NCU06968 Endoplasmic reticulum protein, Neurospora crassa

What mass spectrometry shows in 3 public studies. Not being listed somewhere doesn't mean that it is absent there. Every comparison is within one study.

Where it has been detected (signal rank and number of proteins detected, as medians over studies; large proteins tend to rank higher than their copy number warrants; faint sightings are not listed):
• cultured cells	no. 830 of 3200 (2 studies, 550 to 1100)
• mycelium	no. 1100 of 3600 (1 study)
• conidia	no. 1700 of 3600 (1 study)